== Serum metabolites of 24 h fasted versus fed saline-injected mice ==

Male mice given four daily saline injections, as controls in a study of CSF1-Fc, were either fed normally or fasted for 24 h from day 6 to day 7. Serum from cardiac blood was analysed by targeted GC-MS after methoximation and silylation. During a fast the body shifts from dietary carbohydrate to fat oxidation, ketogenesis and amino acid breakdown for gluconeogenesis.

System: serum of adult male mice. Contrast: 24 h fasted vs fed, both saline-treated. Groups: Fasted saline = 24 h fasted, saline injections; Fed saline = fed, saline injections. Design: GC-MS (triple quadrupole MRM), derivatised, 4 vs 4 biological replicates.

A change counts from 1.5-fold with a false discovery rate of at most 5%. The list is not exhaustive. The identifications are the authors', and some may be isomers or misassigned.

Of 175 compounds compared, 23 were higher and 30 lower in “Fasted saline” than in “Fed saline”.

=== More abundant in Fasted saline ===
Hypoxanthine  43x
Xanthine  41x
3-Hydroxyisobutyric acid  6.9x
2-Hydroxybutyric acid  6.6x
3-Hydroxyglutaric acid  5.9x
N-Acetylglycine  5.4x
3-Hydroxy-3-methylglutaric acid  4.6x
Creatinine  3.7x
2-Hydroxy-3-methylbutyric acid  3.6x
3-Hydroxyisovaleric acid  3.5x
Phenylacetic acid  3.1x
2-Aminobutyric acid  2.9x
Tyramine  2.7x
Lysine  2.7x
2-Methyl-3-hydroxybutyric acid  2.7x
Phenyllactic acid  2.5x
2-Hydroxyisobutyric acid  2.4x
3-Hydroxybutyric acid  2.1x
Ornithine  1.8x
4-Hydroxyphenylacetic acid  1.7x
Aminoadipic acid  1.6x
Adipic acid  1.6x
Fucose  1.5x

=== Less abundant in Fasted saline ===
Psicose  12x
Mannose  11x
Gluconolactone  9.4x
Citramalic acid  5.3x
Methylsuccinic acid  4.7x
Erythrulose  3x
Galactose  3x
Lactitol  2.8x
Mesaconic acid  2.6x
Alanine  2.6x
Lyxose  2.4x
Fructose  2.4x
Pyridoxal  2.3x
Hydroxypropionic acid  2.3x
Eicosapentaenoic acid  2.3x
Gluconic acid  2.2x
Glucosamine  2.1x
Nicotinic acid  2.1x
Pyruvic acid  2.1x
Tagatose  1.9x
Maleic acid  1.8x
Homoserine  1.8x
Arabitol  1.7x
Ribonic acid  1.6x
Ribose  1.6x
N-Acetylglutamine  1.6x
Xylulose  1.6x
Erythrose 4-phosphate  1.5x
Hydroxypyruvic acid  1.5x
Arabinose  1.5x

Fasted serum carries more branched-chain amino acid breakdown products, such as 3-hydroxyisobutyric and 3-hydroxyisovaleric acid, and more 3-hydroxybutyrate. It carries less of dietary sugars such as mannose, fructose and galactose, and less alanine and pyruvate. The very large rises in hypoxanthine and xanthine are striking; serum purines can also increase with blood handling, so they deserve caution.